Title: H2-Eb1, H-2 class II histocompatibility antigen, E-B beta chain, Mus musculus

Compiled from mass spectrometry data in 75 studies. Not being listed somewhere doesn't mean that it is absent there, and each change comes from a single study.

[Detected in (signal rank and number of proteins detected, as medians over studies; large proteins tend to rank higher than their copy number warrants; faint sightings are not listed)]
  spinal cord macrophages: rank 440 of 8400 (1 study)
  marginal zone B cells: rank 440 of 4900 (1 study)
  splenic marginal zone B cells: rank 440 of 4900 (1 study)
  activated B cells: rank 670 of 7800 (2 studies, 370 to 980)
  spleen B cells: rank 650 of 5900 (2 studies, 550 to 750)
  bone marrow-derived dendritic cells: rank 520 of 3200 (1 study)
  splenic red pulp macrophages: rank 750 of 6400 (1 study)
  small intestine epithelium: rank 760 of 4900 (1 study)
  MutuDC cells: rank 910 of 6400 (1 study)
  cortical thymic epithelial cells: rank 850 of 2900 (1 study)
  small intestine: rank 1300 of 6900 (1 study)
  spleen: rank 1700 of 6300 (10 studies, middle half 1200 to 2600)
  peritoneal exudate cells: rank 1400 of 4700 (1 study)
  dorsal root ganglion macrophages: rank 940 of 1900 (1 study)
  B cells: rank 1800 of 6800 (2 studies, 360 to 3200)
  cecal submucosal edema: rank 1000 of 2100 (1 study)
  gonadal white adipocytes: rank 2300 of 7600 (1 study)
  ileum: rank 2300 of 6100 (1 study)
  subcutaneous white adipose tissue: rank 2500 of 6900 (2 studies, 2200 to 2800)
  lung: rank 2500 of 6300 (10 studies, middle half 2000 to 3500)
  adipose tissue: rank 2500 of 6500 (1 study)
  colon: rank 3000 of 8800 (3 studies, 2800 to 3400)
  femur: rank 2600 of 6200 (1 study)
  forearm bone: rank 2700 of 6400 (1 study)
  visceral adipose tissue: rank 3100 of 8700 (1 study)
  pelvis: rank 2700 of 6100 (1 study)
  jejunum: rank 3300 of 7600 (2 studies, 2200 to 4300)
  intestine: rank 3300 of 7800 (2 studies, 2700 to 3900)
  peritoneal mast cells: rank 2600 of 4700 (1 study)
  epididymal white adipose tissue: rank 3000 of 6100 (2 studies, 2900 to 3200)
  sublingual gland: rank 2600 of 3900 (1 study)
  subcutaneous adipose tissue: rank 4100 of 8700 (1 study)
  sciatic nerve: rank 3800 of 6700 (2 studies, 3500 to 4100)
  stomach: rank 4100 of 7700 (1 study)
  peritoneal macrophages: rank 3900 of 6800 (1 study)
  microglia: rank 4500 of 8500 (2 studies, 2700 to 6200)
  brown adipose tissue: rank 4200 of 7000 (2 studies, 4000 to 4400)
  CD8+ T cells: rank 4400 of 7400 (2 studies, 4000 to 4900)
  liver: rank 4300 of 6800 (5 studies, 3400 to 6200)
  colon epithelial cells: rank 4700 of 6800 (1 study)
  thoracic aorta: rank 5400 of 7900 (1 study)

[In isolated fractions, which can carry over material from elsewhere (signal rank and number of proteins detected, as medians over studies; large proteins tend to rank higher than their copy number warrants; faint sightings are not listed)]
  splenic dendritic cells, intracellular compartment: rank 110 of 1500 (1 study)
  splenic dendritic cells, plasma membrane: rank 240 of 1400 (1 study)
  bone marrow, membranes: rank 1100 of 8500 (1 study)

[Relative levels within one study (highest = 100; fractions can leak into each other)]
  spleen 100, lung 35
  fractions of 4T1 cells: blebbisomes 100, 2800 g pellet 63

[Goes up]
  obese vs lean mice, ultracentrifugation-isolated AdEVs [adipocyte-derived extracellular vesicles from epididymal white adipose tissue of male C57BL/6J mice, isolated by ultracentrifugation]: 2.6× (n=4)
  activated vs naive [primary B cells from mouse lymph nodes]: 2× (n=3)
  DSS colitis day 80 vs healthy [decellularized extracellular matrix of colon from mice]: 1.8× (n=5)
  treated vs untreated [distal colon of mice]: 2.1× (n=8)
  wild-type Citrobacter rodentium infection vs uninfected [intestinal epithelial cells isolated from the colon of mice]: 2.6× (n=2)
  infection with Citrobacter rodentium lacking Map and EspF vs uninfected [intestinal epithelial cells isolated from the colon of mice]: 1.9× (n=2)
  liver-specific Uox knockout vs control [kidney of mice with hepatocyte-specific Uox deletion and control mice]: 3.5× (n=6)
  hepatocyte Tsc1 knockout vs wild type [livers of adult female mice after 24 h fasting]: 1.6× (n=4)
  hepatocyte Tsc1 knockout with RagA GTP vs wild type [livers of adult female mice after 24 h fasting]: 2.4× (n=4)
  advanced NASH (fibrotic) vs normal [liver of mice]: quantified only in NASH liver (n=8)
  hepatocyte-specific Atg7 knockout vs control [cytoplasmic fraction of livers from 3-month-old C57BL/6 mice]: 4.7×
  fast food-mimicking diet vs low-fat diet, both at 22 °C for 24 weeks [liver of adult male mice]: quantified only in FFMD 22 °C 24 wk (n=6)
  Nedd4-2 conditional knockout vs control, both on vehicle food [lungs of adult mice with doxycycline-inducible Nedd4-2 deletion in lung epithelial cells and littermate controls]: 1.7× (n=8)
  bleomycin-induced fibrosis at day 28 vs healthy day 0 [lung tissue of mice]: 1.8× (n=4)
  bleomycin vs saline, in Vcan heterozygous mice [lung tissue of mice]: 3.1× (n=3)
  IFN-γ activation vs resting [phagosomes isolated from RAW264.7 mouse macrophages]: quantified only in IFN-γ (n=3)
  14-week-old vs 4-week-old females [sciatic nerve of C57BL/6J mice]: 1.9× (n=3)
  old vs young [back skin of mice]: 1.3× (n=4)
  4 weeks vs 1 week of age [spleen of C57BL/6J mice]: 6.3× (n=10)
  smooth muscle-specific LRP1 knockout vs wild type [superior mesenteric artery of 14-week-old mice]: quantified only in LRP1 knockout (n=4)

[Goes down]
  MYCi361 vs untreated, both activated [primary B cells from mouse lymph nodes]: 1.9× (n=3)
  anti-CD40 + IL-4 (40 h) vs naive [B cells purified from lymph nodes of adult C57BL/6 mice]: 1.5× (n=3)
  anti-IgM (40 h) vs naive [B cells purified from lymph nodes of adult C57BL/6 mice]: 4× (n=3)
  anti-IgM + anti-CD40 (40 h) vs naive [B cells purified from lymph nodes of adult C57BL/6 mice]: 5.1× (n=3)
  anti-IgM + anti-CD40 + IL-4 (40 h) vs naive [B cells purified from lymph nodes of adult C57BL/6 mice]: 2× (n=3)
  anti-IgM + IL-4 (40 h) vs naive [B cells purified from lymph nodes of adult C57BL/6 mice]: 2.1× (n=3)
  bispecific anti-sclerostin/DKK1 antibody vs vehicle, in chronic kidney disease mice [tibial bone marrow of adult male C57BL/6JCrl mice]: 1.7× (n=5)
  8 weeks high-fat diet vs 8 weeks regular chow [epididymal visceral white adipose tissue of mice]: 2.5× (n=5)
  4 weeks vs 1 week of age [kidney of C57BL/6J mice]: 3.7× (n=10)
  pirfenidone vs vehicle in Nedd4-2 conditional knockout mice [lungs of adult mice with doxycycline-inducible Nedd4-2 deletion in lung epithelial cells and littermate controls]: 1.6× (n=8)
  Bothrops jararaca venom (3 h) vs saline [lung of mice]: 1.9× (n=6)
  CpG vs mock [MutuDC dendritic cell line from mouse]: 3.5× (n=3)
  Pkp2 conditional knockout vs control [right ventricle of mice]: 1.8× (n=5)
  spared nerve injury vs sham surgery, 7 days after [sciatic nerve of 4-week-old male mice]: 1.5× (n=6)
  cold (5 °C) vs thermoneutral (30 °C), 3 weeks [subcutaneous white adipose tissue of male C57BL/6J mice]: 2.7× (n=5)

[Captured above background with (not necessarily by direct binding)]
  biotin added vs no biotin, after yeast cell uptake [streptavidin pull-downs from mouse MuTuDC dendritic cells expressing TurboID-IRAP]: 7.4× (n=4)

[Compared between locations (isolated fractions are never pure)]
  cTECs vs mTECs [Mus musculus]: 1.6× lower (n=3)
  lung vs kidney [Mus musculus]: quantified only in lung (n=3)
  lung vs liver, ZT10 [Mus musculus nuclear extract]: 2.9× higher (n=3)
  pDC vs cDC1 [Mus musculus]: 3.5× lower (n=4)
  pDC vs cDC2 [Mus musculus]: 2× lower (n=4)
  thymus vs spleen [Mus musculus]: quantified only in spleen (n=3)